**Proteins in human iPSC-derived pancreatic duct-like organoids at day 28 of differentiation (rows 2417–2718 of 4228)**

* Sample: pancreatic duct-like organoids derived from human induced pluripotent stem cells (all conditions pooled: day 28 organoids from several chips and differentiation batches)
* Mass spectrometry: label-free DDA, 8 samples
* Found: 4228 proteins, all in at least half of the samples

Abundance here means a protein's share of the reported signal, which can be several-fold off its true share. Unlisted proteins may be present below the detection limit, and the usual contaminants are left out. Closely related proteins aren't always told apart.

CLN5 (Bis(monoacylglycero)phosphate synthase CLN5): 33 ppm; NELFCD (Negative elongation factor C/D): 33 ppm; AGFG1 (Arf-GAP domain and FG repeat-containing protein 1): 32 ppm; TMEM165 (Putative divalent cation/proton antiporter TMEM165): 32 ppm; TREX2 (Three prime repair exonuclease 2): 32 ppm; TOR1A (Torsin-1A): 32 ppm; AP3S1 (AP-3 complex subunit sigma-1): 32 ppm; MRPL49 (Large ribosomal subunit protein mL49): 32 ppm; LANCL2 (LanC-like protein 2): 32 ppm; RHOB (Rho-related GTP-binding protein RhoB): 32 ppm; PDS5B (Sister chromatid cohesion protein PDS5 homolog B): 32 ppm; MRPS25 (Small ribosomal subunit protein mS25): 32 ppm.
SRSF5 (Serine/arginine-rich splicing factor 5): 32 ppm; SMARCA4 (SWI/SNF-related matrix-associated actin-dependent regulator of chromatin subfamily A member 4): 32 ppm; NUDT1 (Oxidized purine nucleoside triphosphate hydrolase): 32 ppm; NADSYN1 (Glutamine-dependent NAD(+) synthetase): 32 ppm; TMEM30A (Cell cycle control protein 50A): 32 ppm; VIRMA (Protein virilizer homolog): 32 ppm; ACSL1 (Long-chain-fatty-acid--CoA ligase 1): 32 ppm; RAVER1 (Ribonucleoprotein PTB-binding 1): 32 ppm; NEDD4L (E3 ubiquitin-protein ligase NEDD4-like): 32 ppm; MRI1 (Methylthioribose-1-phosphate isomerase): 32 ppm; ATP6V0C (V-type proton ATPase 16 kDa proteolipid subunit c): 32 ppm; PRKAG1 (5'-AMP-activated protein kinase subunit gamma-1): 32 ppm.
KIAA2013 (Uncharacterized protein KIAA2013): 32 ppm; DHRS7B (Dehydrogenase/reductase SDR family member 7B): 32 ppm; TGOLN2 (Trans-Golgi network integral membrane protein 2): 32 ppm; SRR (Serine racemase): 32 ppm; STK24 (Serine/threonine-protein kinase 24): 32 ppm; HIKESHI (Protein Hikeshi): 32 ppm; YLPM1 (YLP motif-containing protein 1): 32 ppm; NCAM1 (Neural cell adhesion molecule 1): 32 ppm; ELOVL1 (Very long chain fatty acid elongase 1): 32 ppm; RAB23 (Ras-related protein Rab-23): 32 ppm; LRRC40 (Leucine-rich repeat-containing protein 40): 32 ppm; C8orf82 (UPF0598 protein C8orf82): 31 ppm.
LEMD3 (Inner nuclear membrane protein Man1): 31 ppm; FBLIM1 (Filamin-binding LIM protein 1): 31 ppm; PAK4 (Serine/threonine-protein kinase PAK 4): 31 ppm; UBE3A (Ubiquitin-protein ligase E3A): 31 ppm; PPP1CC (Serine/threonine-protein phosphatase PP1-gamma catalytic subunit): 31 ppm; MRPL46 (Large ribosomal subunit protein mL46): 31 ppm; POGZ (Pogo transposable element with ZNF domain): 31 ppm; PEA15 (Astrocytic phosphoprotein PEA-15): 31 ppm; PRKCD (Protein kinase C delta type): 31 ppm; EFHD2 (EF-hand domain-containing protein D2): 31 ppm; IRF2BPL (Probable E3 ubiquitin-protein ligase IRF2BPL): 31 ppm; FNTB (Protein farnesyltransferase subunit beta): 31 ppm.
TRMT112 (Multifunctional methyltransferase subunit TRM112-like protein): 31 ppm; VTI1B (Vesicle transport through interaction with t-SNAREs homolog 1B): 31 ppm; GJA1 (Gap junction alpha-1 protein): 31 ppm, seen in 7 of 8; SCEL (Sciellin): 31 ppm; PYM1 (Partner of Y14 and mago): 31 ppm; SELENOF (Selenoprotein F): 31 ppm; METAP2 (Methionine aminopeptidase 2): 30 ppm; ABHD14B (Putative protein-lysine deacylase ABHD14B): 30 ppm; DRAP1 (Dr1-associated corepressor): 30 ppm; MRPL15 (Large ribosomal subunit protein uL15m): 30 ppm; CLPB (Mitochondrial disaggregase): 30 ppm; CPSF2 (Cleavage and polyadenylation specificity factor subunit 2): 30 ppm.
PPP1R13L (RelA-associated inhibitor): 30 ppm; ANXA9 (Annexin A9): 30 ppm; PCYOX1L (Prenylcysteine oxidase 1-like): 30 ppm; ADAM9 (Disintegrin and metalloproteinase domain-containing protein 9): 30 ppm; SLC30A7 (Zinc transporter 7): 30 ppm; CLDN7 (Claudin-7): 30 ppm; SUPT6H (Transcription elongation factor SPT6): 30 ppm; THOC1 (THO complex subunit 1): 30 ppm; RAB5B (Ras-related protein Rab-5B): 30 ppm; QSOX1 (Sulfhydryl oxidase 1): 30 ppm; TTC19 (Tetratricopeptide repeat protein 19, mitochondrial): 30 ppm; LRRC57 (Leucine-rich repeat-containing protein 57): 30 ppm.
PRKCI (Protein kinase C iota type): 30 ppm; MFSD10 (Major facilitator superfamily domain-containing protein 10): 30 ppm; CLPTM1L (Lipid scramblase CLPTM1L): 30 ppm; SPAG7 (Sperm-associated antigen 7): 30 ppm; GALNT4 (Polypeptide N-acetylgalactosaminyltransferase 4): 30 ppm; CTSV (Cathepsin L2): 30 ppm; RRAGC (Ras-related GTP-binding protein C): 30 ppm; CHMP5 (Charged multivesicular body protein 5): 30 ppm; VPS25 (Vacuolar protein-sorting-associated protein 25): 30 ppm; SEPHS2 (Selenide, water dikinase 2): 30 ppm; RSL1D1 (Ribosomal L1 domain-containing protein 1): 30 ppm; QKI (KH domain-containing RNA-binding protein QKI): 30 ppm.
EIF2B2 (Translation initiation factor eIF2B subunit beta): 30 ppm; CENPV (Centromere protein V): 29 ppm; EXOC2 (Exocyst complex component 2): 29 ppm; DR1 (Protein Dr1): 29 ppm; GYG1 (Glycogenin-1): 29 ppm; USP10 (Ubiquitin carboxyl-terminal hydrolase 10): 29 ppm; HDAC6 (Protein deacetylase HDAC6): 29 ppm; ATP5F1D (ATP synthase F(1) complex subunit delta, mitochondrial): 29 ppm; UGT8 (2-hydroxyacylsphingosine 1-beta-galactosyltransferase): 29 ppm; ESYT2 (Extended synaptotagmin-2): 29 ppm; CHMP1B (Charged multivesicular body protein 1b): 29 ppm; GRPEL1 (GrpE protein homolog 1, mitochondrial): 29 ppm.
POLR1C (DNA-directed RNA polymerases I and III subunit RPAC1): 29 ppm; MRPL58 (Large ribosomal subunit protein mL62): 29 ppm; CLCC1 (Chloride channel CLIC-like protein 1): 29 ppm; RPL37A (Large ribosomal subunit protein eL43): 29 ppm; WDR12 (Ribosome biogenesis protein WDR12): 29 ppm; LPCAT1 (Lysophosphatidylcholine acyltransferase 1): 29 ppm; CEACAM5 (Cell adhesion molecule CEACAM5): 29 ppm; PDE12 (2',5'-phosphodiesterase 12): 29 ppm; ATP2C1 (Calcium-transporting ATPase type 2C member 1): 29 ppm; GNA13 (Guanine nucleotide-binding protein subunit alpha-13): 29 ppm; SULT2B1 (Sulfotransferase 2B1): 29 ppm; RAB32 (Ras-related protein Rab-32): 29 ppm.
HS2ST1 (Heparan sulfate 2-O-sulfotransferase 1): 29 ppm; LHPP (Phospholysine phosphohistidine inorganic pyrophosphate phosphatase): 29 ppm; PDCL3 (Phosducin-like protein 3): 29 ppm; LMF2 (Lipase maturation factor 2): 29 ppm; HDGFL2 (Hepatoma-derived growth factor-related protein 2): 29 ppm; CARHSP1 (Calcium-regulated heat-stable protein 1): 29 ppm; OSBPL8 (Oxysterol-binding protein-related protein 8): 29 ppm; EPS15L1 (Epidermal growth factor receptor substrate 15-like 1): 29 ppm; VIPAS39 (Spermatogenesis-defective protein 39 homolog): 29 ppm; COX20 (Cytochrome c oxidase assembly protein COX20, mitochondrial): 29 ppm; ILKAP (Integrin-linked kinase-associated serine/threonine phosphatase 2C): 29 ppm; SMPDL3B (Acid sphingomyelinase-like phosphodiesterase 3b): 29 ppm.
SOAT1 (Sterol O-acyltransferase 1): 29 ppm; RMND1 (Required for meiotic nuclear division protein 1 homolog): 29 ppm; EXOSC6 (Exosome complex component MTR3): 29 ppm; GPRC5A (Retinoic acid-induced protein 3): 28 ppm; NHLRC3 (NHL repeat-containing protein 3): 28 ppm; ZG16B (Pancreatic adenocarcinoma up-regulated factor): 28 ppm; SMPD1 (Sphingomyelin phosphodiesterase): 28 ppm; RNMT (mRNA cap guanine-N(7) methyltransferase): 28 ppm; SELENOH (Selenoprotein H): 28 ppm; CEP290 (Centrosomal protein of 290 kDa): 28 ppm; IFITM3 (Interferon-induced transmembrane protein 3): 28 ppm; XPOT (Exportin-T): 28 ppm.
MT-ND2 (NADH-ubiquinone oxidoreductase chain 2): 28 ppm; GTF3C4 (General transcription factor 3C polypeptide 4): 28 ppm; BAIAP2L1 (BAR/IMD domain-containing adapter protein 2-like 1): 28 ppm; FECH (Ferrochelatase, mitochondrial): 28 ppm; GTF3C1 (General transcription factor 3C polypeptide 1): 28 ppm; GBP2 (Guanylate-binding protein 2): 28 ppm; NCK2 (Cytoplasmic protein NCK2): 28 ppm; KRAS (GTPase KRas): 28 ppm; PROM1 (Prominin-1): 28 ppm; RPRD1A (Regulation of nuclear pre-mRNA domain-containing protein 1A): 28 ppm; TAX1BP3 (Tax1-binding protein 3): 28 ppm; MRPS34 (Small ribosomal subunit protein mS34): 28 ppm.
ATRN (Attractin): 28 ppm; UQCRH (Cytochrome b-c1 complex subunit 6, mitochondrial): 28 ppm; HID1 (Protein HID1): 28 ppm; ELP1 (Elongator complex protein 1): 28 ppm; MICAL1 ([F-actin]-monooxygenase MICAL1): 28 ppm; UBE2O ((E3-independent) E2 ubiquitin-conjugating enzyme): 28 ppm; PPP2R5D (Serine/threonine-protein phosphatase 2A 56 kDa regulatory subunit delta isoform): 28 ppm; SEPTIN6 (Septin-6): 28 ppm; NUP50 (Nuclear pore complex protein Nup50): 27 ppm; SMARCD2 (SWI/SNF-related matrix-associated actin-dependent regulator of chromatin subfamily D member 2): 27 ppm; GRIPAP1 (GRIP1-associated protein 1): 27 ppm; AKAP8 (A-kinase anchor protein 8): 27 ppm.
MRPS17 (Small ribosomal subunit protein uS17m): 27 ppm; XXYLT1 (Xyloside xylosyltransferase 1): 27 ppm; EXOC3 (Exocyst complex component 3): 27 ppm; MACROD1 (ADP-ribose glycohydrolase MACROD1): 27 ppm; MAVS (Mitochondrial antiviral-signaling protein): 27 ppm; AKR1C2 (Aldo-keto reductase family 1 member C2): 27 ppm; DCTN6 (Dynactin subunit 6): 27 ppm; THEM6 (Protein THEM6): 27 ppm; PPM1H (Protein phosphatase 1H): 27 ppm; B2M (Beta-2-microglobulin): 27 ppm; NBEAL2 (Neurobeachin-like protein 2): 27 ppm; CWC15 (Spliceosome-associated protein CWC15 homolog): 27 ppm.
TRIR (Telomerase RNA component interacting RNase): 27 ppm; MT-CYB (Cytochrome b): 27 ppm; YIPF4 (Protein YIPF4): 27 ppm; TTC1 (Tetratricopeptide repeat protein 1): 27 ppm; NUBP1 (Cytosolic Fe-S cluster assembly factor NUBP1): 27 ppm; LMOD3 (Leiomodin-3): 27 ppm; PHF5A (PHD finger-like domain-containing protein 5A): 27 ppm; GPD1L (Glycerol-3-phosphate dehydrogenase 1-like protein): 27 ppm; CCDC22 (Coiled-coil domain-containing protein 22): 27 ppm; TMEM141 (Transmembrane protein 141): 27 ppm; NSUN2 (RNA cytosine C(5)-methyltransferase NSUN2): 27 ppm; OARD1 (ADP-ribose glycohydrolase OARD1): 27 ppm.
RELA (Transcription factor p65): 27 ppm; MIPEP (Mitochondrial intermediate peptidase): 26 ppm; PGPEP1 (Pyroglutamyl-peptidase 1): 26 ppm; EIF2B3 (Translation initiation factor eIF2B subunit gamma): 26 ppm; ARHGEF7 (Rho guanine nucleotide exchange factor 7): 26 ppm; LACTB2 (Endoribonuclease LACTB2): 26 ppm; MAP2 (Microtubule-associated protein 2): 26 ppm; MRPS6 (Small ribosomal subunit protein bS6m): 26 ppm; VAMP3 (Vesicle-associated membrane protein 3): 26 ppm; B3GALT6 (Beta-1,3-galactosyltransferase 6): 26 ppm; PITHD1 (PITH domain-containing protein 1): 26 ppm; VPS26B (Vacuolar protein sorting-associated protein 26B): 26 ppm.
ARFGAP2 (ADP-ribosylation factor GTPase-activating protein 2): 26 ppm; CWC27 (Spliceosome-associated protein CWC27 homolog): 26 ppm; CLTA (Clathrin light chain A): 26 ppm; TOR2A (Torsin-2A): 26 ppm; ABR (Active breakpoint cluster region-related protein): 26 ppm; HAGH (Hydroxyacylglutathione hydrolase, mitochondrial): 26 ppm; DIP2B (Disco-interacting protein 2 homolog B): 26 ppm; PALLD (Palladin): 26 ppm; COG4 (Conserved oligomeric Golgi complex subunit 4): 26 ppm; GPX8 (Probable glutathione peroxidase 8): 26 ppm; SPRYD4 (SPRY domain-containing protein 4): 26 ppm; TMEM65 (Transmembrane protein 65): 26 ppm.
GSTM1 (Glutathione S-transferase Mu 1): 26 ppm; MRPL13 (Large ribosomal subunit protein uL13m): 26 ppm; MPZL2 (Myelin protein zero-like protein 2): 26 ppm, seen in 7 of 8; PYCR2 (Pyrroline-5-carboxylate reductase 2): 26 ppm; LUC7L2 (Putative RNA-binding protein Luc7-like 2): 26 ppm; ENO2 (Gamma-enolase): 26 ppm; SLC25A12 (Electrogenic aspartate/glutamate antiporter SLC25A12, mitochondrial): 26 ppm; FAM114A1 (Protein NOXP20): 26 ppm; MICU2 (Calcium uptake protein 2, mitochondrial): 26 ppm; LGALSL (Galectin-related protein): 26 ppm; PPP1R14B (Protein phosphatase 1 regulatory subunit 14B): 26 ppm; SDSL (Serine dehydratase-like): 26 ppm.
RPS4Y1 (Small ribosomal subunit protein eS4, Y isoform 1): 26 ppm; OPTN (Optineurin): 26 ppm; SHPK (Sedoheptulokinase): 26 ppm; NDUFC1 (NADH dehydrogenase [ubiquinone] 1 subunit C1, mitochondrial): 25 ppm; OSTF1 (Osteoclast-stimulating factor 1): 25 ppm; UGT2B7 (UDP-glucuronosyltransferase 2B7): 25 ppm; FUNDC2 (FUN14 domain-containing protein 2): 25 ppm; TRRAP (Transformation/transcription domain-associated protein): 25 ppm; HDDC2 (5'-deoxynucleotidase HDDC2): 25 ppm; GPC3 (Glypican-3): 25 ppm; NUP153 (Nuclear pore complex protein Nup153): 25 ppm; MYL6B (Myosin light chain 6B): 25 ppm.
THOC5 (THO complex subunit 5): 25 ppm; PPFIBP1 (Liprin-beta-1): 25 ppm; MAGT1 (Dolichyl-diphosphooligosaccharide--protein glycosyltransferase subunit MAGT1): 25 ppm; FAM120A (Constitutive coactivator of PPAR-gamma-like protein 1): 25 ppm; MRPS31 (Small ribosomal subunit protein mS31): 25 ppm; TP53RK (EKC/KEOPS complex subunit TP53RK): 25 ppm; MRPL47 (Large ribosomal subunit protein uL29m): 25 ppm; CPA4 (Carboxypeptidase A4): 25 ppm; STAM (Signal transducing adapter molecule 1): 25 ppm; NECAP2 (Adaptin ear-binding coat-associated protein 2): 25 ppm; YIF1A (Protein YIF1A): 25 ppm; PLD1 (Phospholipase D1): 25 ppm.
RPA3 (Replication protein A 14 kDa subunit): 25 ppm; RMDN3 (Regulator of microtubule dynamics protein 3): 25 ppm; LDAH (Lipid droplet-associated hydrolase): 25 ppm; ARL8A (ADP-ribosylation factor-like protein 8A): 25 ppm; PAF1 (RNA polymerase II-associated factor 1 homolog): 25 ppm; EPB41 (Protein 4.1): 25 ppm; PRSS8 (Prostasin): 25 ppm; RAB4A (Ras-related protein Rab-4A): 25 ppm; ALG5 (Dolichyl-phosphate beta-glucosyltransferase): 25 ppm; ANXA10 (Annexin A10): 25 ppm; AKR1C3 (Aldo-keto reductase family 1 member C3): 25 ppm; MOB4 (MOB-like protein phocein): 25 ppm.
ARFGEF1 (Brefeldin A-inhibited guanine nucleotide-exchange protein 1): 24 ppm; DCTD (Deoxycytidylate deaminase): 24 ppm; SCLY (Selenocysteine lyase): 24 ppm; TEX10 (Testis-expressed protein 10): 24 ppm; PRP4K (Serine/threonine-protein kinase PRP4 homolog): 24 ppm; CAPNS2 (Calpain small subunit 2): 24 ppm; TATDN1 (Deoxyribonuclease TATDN1): 24 ppm; CHTOP (Chromatin target of PRMT1 protein): 24 ppm; GTF2A2 (Transcription initiation factor IIA subunit 2): 24 ppm; TBC1D15 (TBC1 domain family member 15): 24 ppm; RAP2B (Ras-related protein Rap-2b): 24 ppm; EXOC1 (Exocyst complex component 1): 24 ppm.
AKAP12 (A-kinase anchor protein 12): 24 ppm; SURF1 (Surfeit locus protein 1): 24 ppm; SPIN1 (Spindlin-1): 24 ppm; ADI1 (Acireductone dioxygenase): 24 ppm; MRPS26 (Small ribosomal subunit protein mS26): 24 ppm; PTRH2 (Peptidyl-tRNA hydrolase 2, mitochondrial): 24 ppm; RPL36AL (Ribosomal protein eL42-like): 24 ppm; ZCCHC3 (Zinc finger CCHC domain-containing protein 3): 24 ppm; STX8 (Syntaxin-8): 24 ppm; WASHC4 (WASH complex subunit 4): 24 ppm; IDH3B (Isocitrate dehydrogenase [NAD] subunit beta, mitochondrial): 24 ppm; LSM14A (Protein LSM14 homolog A): 24 ppm.
EFL1 (Elongation factor-like GTPase 1): 24 ppm; DCAKD (Dephospho-CoA kinase domain-containing protein): 24 ppm; SRP19 (Signal recognition particle 19 kDa protein): 24 ppm; ECM1 (Extracellular matrix protein 1): 24 ppm; THOC2 (THO complex subunit 2): 24 ppm; CHMP2B (Charged multivesicular body protein 2b): 24 ppm; CSTF2 (Cleavage stimulation factor subunit 2): 24 ppm; RBM27 (RNA-binding protein 27): 24 ppm; ALG6 (Dolichyl pyrophosphate Man9GlcNAc2 alpha-1,3-glucosyltransferase): 24 ppm; TYMP (Thymidine phosphorylase): 24 ppm; GRWD1 (Glutamate-rich WD repeat-containing protein 1): 24 ppm; SLC33A1 (Acetyl-coenzyme A transporter 1): 24 ppm.
TMEM45B (Transmembrane protein 45B): 24 ppm; TMEM160 (Transmembrane protein 160): 24 ppm; PPWD1 (Peptidylprolyl isomerase domain and WD repeat-containing protein 1): 24 ppm; CDK11A (Cyclin-dependent kinase 11A): 24 ppm; CD2BP2 (CD2 antigen cytoplasmic tail-binding protein 2): 24 ppm; CHMP4A (Charged multivesicular body protein 4a): 24 ppm; NAXD (ATP-dependent (S)-NAD(P)H-hydrate dehydratase): 23 ppm; CIB1 (Calcium and integrin-binding protein 1): 23 ppm; MYBBP1A (Myb-binding protein 1A): 23 ppm; GLMN (Glomulin): 23 ppm; SLC25A22 (Mitochondrial glutamate carrier 1): 23 ppm; TRAPPC6B (Trafficking protein particle complex subunit 6B): 23 ppm.
FLAD1 (FAD synthase): 23 ppm; TPRKB (EKC/KEOPS complex subunit TPRKB): 23 ppm.